Zadh2 (Zinc-binding alcohol dehydrogenase, domain-containing 2) in Rattus norvegicus [D4A264]

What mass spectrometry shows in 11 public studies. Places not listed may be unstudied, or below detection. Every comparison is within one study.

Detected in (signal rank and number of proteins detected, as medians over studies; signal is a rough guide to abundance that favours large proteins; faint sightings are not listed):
• Sertoli cells [rank 280 of 4400 (1 study)]
• spermatocytes [rank 280 of 4300 (1 study)]
• right ventricle [rank 740 of 5300 (1 study)]
• left ventricle [rank 760 of 5400 (1 study)]
• spermatids [rank 680 of 4200 (1 study)]
• right atrium [rank 1200 of 5700 (1 study)]
• left atrium [rank 1200 of 5600 (1 study)]
• heart left ventricle [rank 1200 of 3300 (2 studies, 900 to 1500)]
• oligodendrocyte precursor cells [rank 1800 of 3400 (1 study)]
• cardiomyocytes [rank 2600 of 5500 (1 study)]
• PC12 cells [rank 2200 of 3600 (1 study)]
• neurointermediate lobe of pituitary [rank 3200 of 7400 (2 studies, 2800 to 3700)]
• brain [rank 2300 of 3300 (1 study)]

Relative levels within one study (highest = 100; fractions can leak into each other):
• right ventricle 100, left ventricle 89, right atrium 47, left atrium 45

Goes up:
• membrane-enriched fraction of rat L6 myoblast cell line differentiated into myotubes; 7-day myotubes vs undifferentiated myoblasts: 1.3-fold (n=3)

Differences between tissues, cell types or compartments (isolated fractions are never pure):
• heart tissue of rats; left atrium vs left ventricle: 2-fold lower (n=3)
• heart tissue of rats; right atrium vs right ventricle: 2.1-fold lower (n=3)